# Sus scrofa PFKFB2 (6-phosphofructo-2-kinase/fructose-2,6-biphosphatase 2)

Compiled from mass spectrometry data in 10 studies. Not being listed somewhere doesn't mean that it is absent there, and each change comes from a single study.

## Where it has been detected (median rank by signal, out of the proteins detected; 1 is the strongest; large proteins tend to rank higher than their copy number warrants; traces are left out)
pituitary gland | rank 1300 of 6400 (1 study)
IPEC-J2 cells (Sus scrofa with Salmonella enterica) | rank 840 of 2100 (1 study)
IPEC-J2 cells | rank 870 of 2000 (1 study)
right ventricle | rank 1900 of 5000 (1 study)
left ventricle | rank 2000 of 5000 (1 study)
pancreas | rank 2900 of 6500 (2 studies, 2100 to 3800)
pancreatic ductal organoids | rank 3400 of 8300 (1 study)
cerebral cortex | rank 2600 of 4600 (1 study)
longissimus dorsi muscle | rank 2800 of 5100 (1 study)
anterior pituitary cells | rank 3600 of 6400 (1 study)
caudate nucleus | rank 3200 of 5100 (1 study)
lung | rank 3700 of 6100 (1 study)

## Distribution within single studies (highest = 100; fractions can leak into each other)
right ventricle 100, left ventricle 78, right atrium 6, left atrium 5

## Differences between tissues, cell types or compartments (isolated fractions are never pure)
left atrium vs left ventricle — heart tissue biopsies of pigs — 14x lower (n=3)
right atrium vs right ventricle — heart tissue biopsies of pigs — 18x lower (n=3)